FD3 – Ferredoxin-3, chloroplastic in Arabidopsis thaliana

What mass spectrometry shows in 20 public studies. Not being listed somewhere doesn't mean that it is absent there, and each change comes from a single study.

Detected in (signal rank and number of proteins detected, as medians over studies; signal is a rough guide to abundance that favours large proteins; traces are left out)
- mature pollen — no. 300 of 3700 (1 study)
- cell suspension culture — no. 540 of 4800 (1 study)
- cultured cells — no. 660 of 3500 (3 studies, 240 to 3100)
- root — no. 1100 of 7600 (3 studies, 340 to 1900)
- seedling — no. 1700 of 5600 (8 studies, middle half 1100 to 2800)
- whole plant — no. 4100 of 7700 (2 studies, 1400 to 6900)

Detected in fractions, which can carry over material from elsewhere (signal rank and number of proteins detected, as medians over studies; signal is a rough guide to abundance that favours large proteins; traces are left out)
- cell suspension culture, soluble fraction — no. 14 of 6000 (1 study)
- hypocotyl, cytosol — no. 440 of 2900 (1 study)

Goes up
- Arabidopsis thaliana plants; carbon starvation vs control with carbon, in atg5 knockout: 1.6x (n=4)
- Arabidopsis thaliana plants; carbon starvation vs control with carbon, in atg7 knockout: 1.5x (n=4)
- Arabidopsis thaliana plants; carbon starvation vs control with carbon, in atg8 nine-gene mutant: 1.8x (n=4)

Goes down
- 12-day-old Arabidopsis thaliana seedlings; snap33-1 mutant vs wild type: 1.9x (n=3)
- 8-day-old dark-grown seedlings of Arabidopsis thaliana; lon1-1 mutant vs wild type Col-0: 1.5x (n=3)